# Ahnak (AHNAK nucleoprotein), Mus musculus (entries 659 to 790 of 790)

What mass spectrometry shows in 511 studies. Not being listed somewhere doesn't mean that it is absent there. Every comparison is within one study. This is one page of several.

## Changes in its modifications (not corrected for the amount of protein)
S5495 and/or T5502 phosphorylation (E9Q616): dexamethasone vs untreated, both insulin-stimulated, in mouse 3T3-L1 adipocytes differentiated in culture: 1.5x lower (n=4)
S5504 phosphorylation (E9Q616): BCNU and auranofin (2 h) vs untreated, both without insulin, in 3T3-L1 adipocytes differentiated in culture from fibroblasts: 1.6x lower (n=4)
S5504 phosphorylation (E9Q616): chronic insulin vs untreated, both insulin-stimulated, in mouse 3T3-L1 adipocytes differentiated in culture: 1.6x higher (n=4)
S5504 phosphorylation (E9Q616): dexamethasone vs untreated, both insulin-stimulated, in mouse 3T3-L1 adipocytes differentiated in culture: 1.7x lower (n=4)
S5504 phosphorylation (E9Q616): 32 °C vs 37 °C, both in 350 mOsm/l medium, in quiescent primary lung fibroblasts from mice, grown to confluence in culture: 2.4x higher (n=2)
S5508 phosphorylation (E9Q616): insulin (100 nM, 10 min) vs no insulin, in control cells, in mouse 3T3-L1 adipocytes differentiated in culture: 2.8x lower (n=6)
S5508 phosphorylation (E9Q616): insulin (100 nM, 10 min) vs no insulin, in dexamethasone-treated cells, in mouse 3T3-L1 adipocytes differentiated in culture: 2.8x lower (n=4)
S5508 phosphorylation (E9Q616): insulin (100 nM, 10 min) vs no insulin, in MPQ-treated cells, in mouse 3T3-L1 adipocytes differentiated in culture: 2.2x lower (n=4)
S5508 phosphorylation (E9Q616): insulin (100 nM, 10 min) vs no insulin, in antimycin A-treated cells, in mouse 3T3-L1 adipocytes differentiated in culture: 2.6x lower (n=4)
S5508 phosphorylation (E9Q616): chronic insulin vs untreated, both insulin-stimulated, in mouse 3T3-L1 adipocytes differentiated in culture: 2.8x higher (n=4)
S5510 phosphorylation (E9Q616): 32 °C vs 37 °C, both in 350 mOsm/l medium, in quiescent primary lung fibroblasts from mice, grown to confluence in culture: 1.6x higher (n=2)
S5512 phosphorylation (E9Q616): BCNU and auranofin (2 h) vs untreated, both stimulated with insulin, in 3T3-L1 adipocytes differentiated in culture from fibroblasts: 1.6x lower (n=4)
S5512 phosphorylation (E9Q616): insulin (100 nM, 10 min) vs no insulin, in control cells, in mouse 3T3-L1 adipocytes differentiated in culture: 2x lower (n=6)
S5512 phosphorylation (E9Q616): insulin (100 nM, 10 min) vs no insulin, in TNF-treated cells, in mouse 3T3-L1 adipocytes differentiated in culture: 1.8x lower (n=4)
S5512 phosphorylation (E9Q616): insulin (100 nM, 10 min) vs no insulin, in MPQ-treated cells, in mouse 3T3-L1 adipocytes differentiated in culture: 1.9x lower (n=4)
S5512 phosphorylation (E9Q616): chronic insulin vs untreated, both insulin-stimulated, in mouse 3T3-L1 adipocytes differentiated in culture: 2.5x higher (n=4)
S5512 phosphorylation (E9Q616): 450 mOsm/l medium vs 350 mOsm/l control, both at 37 °C, in quiescent primary lung fibroblasts from mice, grown to confluence in culture: 1.6x higher (n=2)
S5518 phosphorylation (E9Q616): insulin stimulation vs no insulin, both untreated, in 3T3-L1 adipocytes differentiated in culture from fibroblasts: 3x lower (n=4)
S5519 phosphorylation (E9Q616): insulin stimulation vs no insulin, both untreated, in 3T3-L1 adipocytes differentiated in culture from fibroblasts: 3x lower (n=4)
S5522 phosphorylation (E9Q616): HBSS starvation (1 h) vs fed DMEM, in ULK1-re-expressing cells, in ULK1/ULK2 double knockout mouse embryonic fibroblasts: 1.5x higher (n=5)
S5522 phosphorylation (E9Q616): 450 mOsm/l medium vs 350 mOsm/l control, both at 37 °C, in quiescent primary lung fibroblasts from mice, grown to confluence in culture: 1.4x higher (n=2)
S5522 phosphorylation (E9Q616): 32 °C vs 37 °C, both in 350 mOsm/l medium, in quiescent primary lung fibroblasts from mice, grown to confluence in culture: 1.7x higher (n=2)
S5525 phosphorylation (E9Q616): 4OHT induction of cRAF-ErT2 (2 h) vs non-induced, both with DMSO, in Erk1-knockout, Erk2-null mouse embryonic stem cells expressing analogue-sensitive Erk2 Q103A and inducible cRAF-ErT2: 1.6x lower (n=3)
S5525 phosphorylation (E9Q616): 1-NM-PP1 vs DMSO pretreatment, both with 4OHT induction, in Erk1-knockout, Erk2-null mouse embryonic stem cells expressing analogue-sensitive Erk2 Q103A and inducible cRAF-ErT2: 2.3x higher (n=3)
S5525 phosphorylation (E9Q616): 32 °C vs 37 °C, both in 350 mOsm/l medium, in quiescent primary lung fibroblasts from mice, grown to confluence in culture: 1.9x higher (n=2)
S5535 phosphorylation (E9Q616): HBSS starvation (1 h) vs fed DMEM, in ULK1-re-expressing cells, in ULK1/ULK2 double knockout mouse embryonic fibroblasts: 1.7x lower (n=5)
S5536 phosphorylation (E9Q616): insulin stimulation vs no insulin, both untreated, in 3T3-L1 adipocytes differentiated in culture from fibroblasts: 1.6x higher (n=4)
S5536 phosphorylation (E9Q616): dexamethasone vs untreated, both insulin-stimulated, in mouse 3T3-L1 adipocytes differentiated in culture: 1.7x lower (n=4)
S5536 phosphorylation (E9Q616): TNF vs untreated, both insulin-stimulated, in mouse 3T3-L1 adipocytes differentiated in culture: 1.6x higher (n=4)
S5536 phosphorylation (E9Q616): HBSS starvation (1 h) vs fed DMEM, in ULK1-re-expressing cells, in ULK1/ULK2 double knockout mouse embryonic fibroblasts: 1.8x lower (n=5)
S5536 phosphorylation (E9Q616): 72 h of epiblast-like cell induction vs untreated, in mouse embryonic stem cells (E14TG2a) differentiated towards epiblast-like cells: quantified only in 0 min (n=4)
S5536 phosphorylation (E9Q616): 32 °C vs 37 °C, both in 350 mOsm/l medium, in quiescent primary lung fibroblasts from mice, grown to confluence in culture: 2.6x higher (n=2)
S5542 phosphorylation (E9Q616): dexamethasone vs untreated, both insulin-stimulated, in mouse 3T3-L1 adipocytes differentiated in culture: 2.2x higher (n=4)
S5542 phosphorylation (E9Q616): TNF vs untreated, both insulin-stimulated, in mouse 3T3-L1 adipocytes differentiated in culture: 2x higher (n=4)
S5542 phosphorylation (E9Q616): dexamethasone vs untreated, both unstimulated, in mouse 3T3-L1 adipocytes differentiated in culture: 2.2x higher (n=4)
S5553 phosphorylation (E9Q616): insulin stimulation vs no insulin, both untreated, in 3T3-L1 adipocytes differentiated in culture from fibroblasts: 7.8x higher (n=4)
S5553 phosphorylation (E9Q616): insulin (100 nM, 10 min) vs no insulin, in control cells, in mouse 3T3-L1 adipocytes differentiated in culture: 8.4x higher (n=6)
S5553 phosphorylation (E9Q616): insulin (100 nM, 10 min) vs no insulin, in dexamethasone-treated cells, in mouse 3T3-L1 adipocytes differentiated in culture: 5.3x higher (n=4)
S5553 phosphorylation (E9Q616): insulin (100 nM, 10 min) vs no insulin, in TNF-treated cells, in mouse 3T3-L1 adipocytes differentiated in culture: 6.9x higher (n=4)
S5553 phosphorylation (E9Q616): insulin (100 nM, 10 min) vs no insulin, in MPQ-treated cells, in mouse 3T3-L1 adipocytes differentiated in culture: 9.8x higher (n=4); this study has 2 more such comparisons
S5553 phosphorylation (E9Q616): HBSS starvation (1 h) vs fed DMEM, in ULK1-re-expressing cells, in ULK1/ULK2 double knockout mouse embryonic fibroblasts: 1.7x lower (n=5)
S5553 phosphorylation (E9Q616): 4OHT induction of cRAF-ErT2 (2 h) vs non-induced, both with DMSO, in Erk1-knockout, Erk2-null mouse embryonic stem cells expressing analogue-sensitive Erk2 Q103A and inducible cRAF-ErT2: 2.9x higher (n=3)
S5553 phosphorylation (E9Q616): 1-NM-PP1 vs DMSO pretreatment, both with 4OHT induction, in Erk1-knockout, Erk2-null mouse embryonic stem cells expressing analogue-sensitive Erk2 Q103A and inducible cRAF-ErT2: 1.7x lower (n=3)
S5553 phosphorylation (E9Q616): 450 mOsm/l medium vs 350 mOsm/l control, both at 37 °C, in quiescent primary lung fibroblasts from mice, grown to confluence in culture: 1.6x higher (n=2)
S5553 phosphorylation (E9Q616): 32 °C vs 37 °C, both in 350 mOsm/l medium, in quiescent primary lung fibroblasts from mice, grown to confluence in culture: 2x higher (n=2)
S5555 phosphorylation (E9Q616): insulin (100 nM, 10 min) vs no insulin, in control cells, in mouse 3T3-L1 adipocytes differentiated in culture: 2.3x lower (n=6)
S5555 phosphorylation (E9Q616): insulin (100 nM, 10 min) vs no insulin, in dexamethasone-treated cells, in mouse 3T3-L1 adipocytes differentiated in culture: 2.1x lower (n=4)
S5555 phosphorylation (E9Q616): insulin (100 nM, 10 min) vs no insulin, in TNF-treated cells, in mouse 3T3-L1 adipocytes differentiated in culture: 1.5x lower (n=4)
S5555 phosphorylation (E9Q616): insulin (100 nM, 10 min) vs no insulin, in MPQ-treated cells, in mouse 3T3-L1 adipocytes differentiated in culture: 1.7x lower (n=4); this study has 3 more such comparisons
S5555 phosphorylation (E9Q616): 4OHT induction of cRAF-ErT2 (2 h) vs non-induced, both with DMSO, in Erk1-knockout, Erk2-null mouse embryonic stem cells expressing analogue-sensitive Erk2 Q103A and inducible cRAF-ErT2: 1.7x higher (n=3)
S5555 phosphorylation (E9Q616): 450 mOsm/l medium vs 350 mOsm/l control, both at 37 °C, in quiescent primary lung fibroblasts from mice, grown to confluence in culture: 1.7x higher (n=2)
S5555 phosphorylation (E9Q616): 32 °C vs 37 °C, both in 350 mOsm/l medium, in quiescent primary lung fibroblasts from mice, grown to confluence in culture: 3.1x higher (n=2)
S5557 phosphorylation (E9Q616): TNF vs untreated, both unstimulated, in mouse 3T3-L1 adipocytes differentiated in culture: 3.9x higher (n=4)
S5557 phosphorylation (E9Q616): 4OHT induction of cRAF-ErT2 (2 h) vs non-induced, both with DMSO, in Erk1-knockout, Erk2-null mouse embryonic stem cells expressing analogue-sensitive Erk2 Q103A and inducible cRAF-ErT2: 1.9x lower (n=3)
S5557 phosphorylation (E9Q616): 1-NM-PP1 vs DMSO pretreatment, both with 4OHT induction, in Erk1-knockout, Erk2-null mouse embryonic stem cells expressing analogue-sensitive Erk2 Q103A and inducible cRAF-ErT2: 1.8x higher (n=3)
S5557 phosphorylation (E9Q616): 32 °C vs 37 °C, both in 350 mOsm/l medium, in quiescent primary lung fibroblasts from mice, grown to confluence in culture: 3x higher (n=2)
S5563 phosphorylation (E9Q616): 4OHT induction of cRAF-ErT2 (2 h) vs non-induced, both with DMSO, in Erk1-knockout, Erk2-null mouse embryonic stem cells expressing analogue-sensitive Erk2 Q103A and inducible cRAF-ErT2: 3.6x higher (n=3)
S5563 phosphorylation (E9Q616): 1-NM-PP1 vs DMSO pretreatment, both with 4OHT induction, in Erk1-knockout, Erk2-null mouse embryonic stem cells expressing analogue-sensitive Erk2 Q103A and inducible cRAF-ErT2: 1.9x lower (n=3)
S5563 phosphorylation (E9Q616): 32 °C vs 37 °C, both in 350 mOsm/l medium, in quiescent primary lung fibroblasts from mice, grown to confluence in culture: 1.7x higher (n=2)
S5596 phosphorylation (E9Q616): insulin (100 nM, 10 min) vs no insulin, in dexamethasone-treated cells, in mouse 3T3-L1 adipocytes differentiated in culture: 2.6x lower (n=4)
S5596 phosphorylation (E9Q616): dexamethasone vs untreated, both unstimulated, in mouse 3T3-L1 adipocytes differentiated in culture: 3.8x higher (n=4)
S5607 phosphorylation (E9Q616): chronic insulin vs untreated, both insulin-stimulated, in mouse 3T3-L1 adipocytes differentiated in culture: 2.1x higher (n=4)
S5607 phosphorylation (E9Q616): 72 h of epiblast-like cell induction vs untreated, in mouse embryonic stem cells (E14TG2a) differentiated towards epiblast-like cells: 7.6x lower (n=4)
S5607 phosphorylation (E9Q616): 32 °C vs 37 °C, both in 350 mOsm/l medium, in quiescent primary lung fibroblasts from mice, grown to confluence in culture: 2.2x higher (n=2)
S5617 phosphorylation (E9Q616): chronic insulin vs untreated, both insulin-stimulated, in mouse 3T3-L1 adipocytes differentiated in culture: 2.6x higher (n=4)
S5617 phosphorylation (E9Q616): dexamethasone vs untreated, both insulin-stimulated, in mouse 3T3-L1 adipocytes differentiated in culture: 3.1x lower (n=4)
S5617 phosphorylation (E9Q616): dexamethasone vs untreated, both unstimulated, in mouse 3T3-L1 adipocytes differentiated in culture: 2.8x lower (n=4)
S5617 phosphorylation (UID151360): 0.1 Gy X-rays vs unirradiated, 0.5 h after irradiation, in mouse IB10 embryonic stem cells: 2.5x lower (n=6)
S5617 phosphorylation (E9Q616): 32 °C vs 37 °C, both in 350 mOsm/l medium, in quiescent primary lung fibroblasts from mice, grown to confluence in culture: 2.3x higher (n=2)
S5623 phosphorylation (E9Q616): insulin (100 nM, 10 min) vs no insulin, in dexamethasone-treated cells, in mouse 3T3-L1 adipocytes differentiated in culture: 1.5x lower (n=4)
S5623 phosphorylation (E9Q616): chronic insulin vs untreated, both insulin-stimulated, in mouse 3T3-L1 adipocytes differentiated in culture: 1.6x higher (n=4)
S5623 phosphorylation (E9Q616): dexamethasone vs untreated, both insulin-stimulated, in mouse 3T3-L1 adipocytes differentiated in culture: 1.5x lower (n=4)
S5629 phosphorylation (E9Q616): 4OHT induction of cRAF-ErT2 (2 h) vs non-induced, both with DMSO, in Erk1-knockout, Erk2-null mouse embryonic stem cells expressing analogue-sensitive Erk2 Q103A and inducible cRAF-ErT2: 1.9x higher (n=3)
S5629 phosphorylation (E9Q616): 1-NM-PP1 vs DMSO pretreatment, both with 4OHT induction, in Erk1-knockout, Erk2-null mouse embryonic stem cells expressing analogue-sensitive Erk2 Q103A and inducible cRAF-ErT2: 2.5x lower (n=3)
S5629 phosphorylation (E9Q616): pilocarpine-induced status epilepticus vs mock treatment, both 4 h after, diazepam given to both, in hippocampus of adult male C57BL/6N mice: 1.8x lower (n=4)
S5629 phosphorylation (E9Q616): pilocarpine-induced status epilepticus vs mock treatment, both 24 h after, diazepam given to both, in hippocampus of adult male C57BL/6N mice: 1.7x lower (n=4)
S5630 phosphorylation (E9Q616): insulin (100 nM, 10 min) vs no insulin, in control cells, in mouse 3T3-L1 adipocytes differentiated in culture: 9.7x higher (n=6)
S5630 phosphorylation (E9Q616): insulin (100 nM, 10 min) vs no insulin, in TNF-treated cells, in mouse 3T3-L1 adipocytes differentiated in culture: 21x higher (n=4)
S5630 phosphorylation (E9Q616): 4OHT induction of cRAF-ErT2 (2 h) vs non-induced, both with DMSO, in Erk1-knockout, Erk2-null mouse embryonic stem cells expressing analogue-sensitive Erk2 Q103A and inducible cRAF-ErT2: 5.3x higher (n=3)
S5632 phosphorylation (E9Q616): dexamethasone vs untreated, both insulin-stimulated, in mouse 3T3-L1 adipocytes differentiated in culture: 4.7x lower (n=4)
S5650 phosphorylation (E9Q616): dexamethasone vs untreated, both insulin-stimulated, in mouse 3T3-L1 adipocytes differentiated in culture: 2.5x lower (n=4)
S576 phosphorylation (E9Q616): insulin (100 nM, 10 min) vs no insulin, in MPQ-treated cells, in mouse 3T3-L1 adipocytes differentiated in culture: 2x higher (n=4)
S576 phosphorylation (E9Q616): TNF vs untreated, both insulin-stimulated, in mouse 3T3-L1 adipocytes differentiated in culture: 2.3x higher (n=4)
S576 phosphorylation (E9Q616): dexamethasone vs untreated, both unstimulated, in mouse 3T3-L1 adipocytes differentiated in culture: 1.9x higher (n=4)
S576 phosphorylation (E9Q616): TNF vs untreated, both unstimulated, in mouse 3T3-L1 adipocytes differentiated in culture: 2.2x higher (n=4)
S576 phosphorylation (E9Q616): HBSS starvation (1 h) vs fed DMEM, in ULK1-re-expressing cells, in ULK1/ULK2 double knockout mouse embryonic fibroblasts: 2.2x lower (n=5)
S780 phosphorylation (E9Q616): human ULK1 re-expression vs vector control, both starved in HBSS, in ULK1/ULK2 double knockout mouse embryonic fibroblasts: 2.8x higher (n=5)
S792 phosphorylation (E9Q616): human ULK1 re-expression vs vector control, both starved in HBSS, in ULK1/ULK2 double knockout mouse embryonic fibroblasts: 2.6x higher (n=5)
S893 phosphorylation (E9Q616): chronic insulin vs untreated, both insulin-stimulated, in mouse 3T3-L1 adipocytes differentiated in culture: 1.9x higher (n=4)
S893 phosphorylation (E9Q616): TNF vs untreated, both insulin-stimulated, in mouse 3T3-L1 adipocytes differentiated in culture: 1.6x higher (n=4)
S893 phosphorylation (E9Q616): 32 °C vs 37 °C, both in 350 mOsm/l medium, in quiescent primary lung fibroblasts from mice, grown to confluence in culture: 1.4x higher (n=2)
S94 phosphorylation (E9Q616): pilocarpine-induced status epilepticus vs mock treatment, both 4 h after, diazepam given to both, in hippocampus of adult male C57BL/6N mice: 1.4x higher (n=4)
S94 phosphorylation (E9Q616): pilocarpine-induced status epilepticus vs mock treatment, both 24 h after, diazepam given to both, in hippocampus of adult male C57BL/6N mice: 1.4x higher (n=4)
S94 phosphorylation (E9Q616): 32 °C vs 37 °C, both in 350 mOsm/l medium, in quiescent primary lung fibroblasts from mice, grown to confluence in culture: 1.7x higher (n=2)
T2122 phosphorylation (E9Q616): antimycin A vs untreated, both insulin-stimulated, in mouse 3T3-L1 adipocytes differentiated in culture: 1.6x higher (n=4)
T3094 phosphorylation (E9Q616): insulin (100 nM, 10 min) vs no insulin, in dexamethasone-treated cells, in mouse 3T3-L1 adipocytes differentiated in culture: 2.5x higher (n=4)
T3094 phosphorylation (E9Q616): chronic insulin vs untreated, both insulin-stimulated, in mouse 3T3-L1 adipocytes differentiated in culture: 3.9x higher (n=4)
T3094 phosphorylation (E9Q616): dexamethasone vs untreated, both unstimulated, in mouse 3T3-L1 adipocytes differentiated in culture: 2.2x lower (n=4)
T4208 phosphorylation (E9Q616): insulin (100 nM, 10 min) vs no insulin, in dexamethasone-treated cells, in mouse 3T3-L1 adipocytes differentiated in culture: 3.2x higher (n=4)
T423 phosphorylation (E9Q616): LY2090314 (100 nM, 20 min) vs DMSO, in mouse 3T3-L1 adipocytes differentiated in culture: 3.9x higher (n=4)
T423 phosphorylation (E9Q616): insulin (100 nM, 10 min) vs no insulin, in control cells, in mouse 3T3-L1 adipocytes differentiated in culture: 1.7x higher (n=6)
T423 phosphorylation (E9Q616): insulin (100 nM, 10 min) vs no insulin, in dexamethasone-treated cells, in mouse 3T3-L1 adipocytes differentiated in culture: 3x higher (n=4)
T423 phosphorylation (E9Q616): insulin (100 nM, 10 min) vs no insulin, in MPQ-treated cells, in mouse 3T3-L1 adipocytes differentiated in culture: 2.3x higher (n=4); this study has 2 more such comparisons
T423 phosphorylation (E9Q616): HBSS starvation (1 h) vs fed DMEM, in ULK1-re-expressing cells, in ULK1/ULK2 double knockout mouse embryonic fibroblasts: 3.9x lower (n=5)
T4342 phosphorylation (E9Q616): insulin stimulation vs no insulin, both untreated, in 3T3-L1 adipocytes differentiated in culture from fibroblasts: 1.8x higher (n=4)
T4342 phosphorylation (E9Q616): LY2090314 (100 nM, 20 min) vs DMSO, in mouse 3T3-L1 adipocytes differentiated in culture: 4.4x higher (n=4)
T4342 phosphorylation (E9Q616): insulin (100 nM, 10 min) vs no insulin, in control cells, in mouse 3T3-L1 adipocytes differentiated in culture: 2.4x higher (n=6)
T4342 phosphorylation (E9Q616): insulin (100 nM, 10 min) vs no insulin, in dexamethasone-treated cells, in mouse 3T3-L1 adipocytes differentiated in culture: 4.8x higher (n=4)
T4342 phosphorylation (E9Q616): insulin (100 nM, 10 min) vs no insulin, in TNF-treated cells, in mouse 3T3-L1 adipocytes differentiated in culture: 1.9x higher (n=4); this study has 2 more such comparisons
T4342 phosphorylation (E9Q616): HBSS starvation (1 h) vs fed DMEM, in ULK1-re-expressing cells, in ULK1/ULK2 double knockout mouse embryonic fibroblasts: 4.5x lower (n=5)
T4950 phosphorylation (E9Q616): BCNU and auranofin (2 h) vs untreated, both without insulin, in 3T3-L1 adipocytes differentiated in culture from fibroblasts: 3.1x higher (n=4)
T4950 phosphorylation (E9Q616): insulin stimulation vs no insulin, both untreated, in 3T3-L1 adipocytes differentiated in culture from fibroblasts: 2.3x higher (n=4)
T4950 phosphorylation (E9Q616): LY2090314 (100 nM, 20 min) vs DMSO, in mouse 3T3-L1 adipocytes differentiated in culture: 5.1x higher (n=4)
T4950 phosphorylation (E9Q616): insulin (100 nM, 10 min) vs no insulin, in dexamethasone-treated cells, in mouse 3T3-L1 adipocytes differentiated in culture: 1.7x higher (n=4)
T4950 phosphorylation (E9Q616): HBSS starvation (1 h) vs fed DMEM, in ULK1-re-expressing cells, in ULK1/ULK2 double knockout mouse embryonic fibroblasts: 4.6x lower (n=5)
T496 phosphorylation (E9Q616): chronic insulin vs untreated, both insulin-stimulated, in mouse 3T3-L1 adipocytes differentiated in culture: 1.7x higher (n=4)
T496 phosphorylation (E9Q616): 32 °C vs 37 °C, both in 350 mOsm/l medium, in quiescent primary lung fibroblasts from mice, grown to confluence in culture: 1.4x higher (n=2)
T551 phosphorylation (E9Q616): insulin (100 nM, 10 min) vs no insulin, in dexamethasone-treated cells, in mouse 3T3-L1 adipocytes differentiated in culture: 1.6x lower (n=4)
T551 phosphorylation (E9Q616): dexamethasone vs untreated, both unstimulated, in mouse 3T3-L1 adipocytes differentiated in culture: 1.9x higher (n=4)
T5567 phosphorylation (E9Q616): LY2090314 (100 nM, 20 min) vs DMSO, in mouse 3T3-L1 adipocytes differentiated in culture: 6x lower (n=4)
T5567 phosphorylation (E9Q616): insulin (100 nM, 10 min) vs no insulin, in control cells, in mouse 3T3-L1 adipocytes differentiated in culture: 2.2x higher (n=6)
T5567 phosphorylation (E9Q616): HBSS starvation (1 h) vs fed DMEM, in ULK1-re-expressing cells, in ULK1/ULK2 double knockout mouse embryonic fibroblasts: 1.9x lower (n=5)
T5567 phosphorylation (E9Q616): 32 °C vs 37 °C, both in 350 mOsm/l medium, in quiescent primary lung fibroblasts from mice, grown to confluence in culture: 1.7x higher (n=2)
T5569 phosphorylation (E9Q616): insulin (100 nM, 10 min) vs no insulin, in MPQ-treated cells, in mouse 3T3-L1 adipocytes differentiated in culture: 2.2x higher (n=4)
T5590 phosphorylation (E9Q616): insulin stimulation vs no insulin, both untreated, in 3T3-L1 adipocytes differentiated in culture from fibroblasts: 1.8x lower (n=4)
T5590 phosphorylation (E9Q616): insulin (100 nM, 10 min) vs no insulin, in control cells, in mouse 3T3-L1 adipocytes differentiated in culture: 2.7x lower (n=6)
T5590 phosphorylation (E9Q616): insulin (100 nM, 10 min) vs no insulin, in TNF-treated cells, in mouse 3T3-L1 adipocytes differentiated in culture: 1.8x lower (n=4)
T5590 phosphorylation (E9Q616): insulin (100 nM, 10 min) vs no insulin, in MPQ-treated cells, in mouse 3T3-L1 adipocytes differentiated in culture: 1.8x lower (n=4)
T5590 phosphorylation (E9Q616): insulin (100 nM, 10 min) vs no insulin, in antimycin A-treated cells, in mouse 3T3-L1 adipocytes differentiated in culture: 2.1x lower (n=4); this study has 3 more such comparisons
T719 phosphorylation (E9Q616): TNF vs untreated, both insulin-stimulated, in mouse 3T3-L1 adipocytes differentiated in culture: 9x higher (n=4)
T719 phosphorylation (E9Q616): TNF vs untreated, both unstimulated, in mouse 3T3-L1 adipocytes differentiated in culture: 3.7x higher (n=4)
T719 phosphorylation (E9Q616): HBSS starvation (1 h) vs fed DMEM, in ULK1-re-expressing cells, in ULK1/ULK2 double knockout mouse embryonic fibroblasts: 1.8x higher (n=5)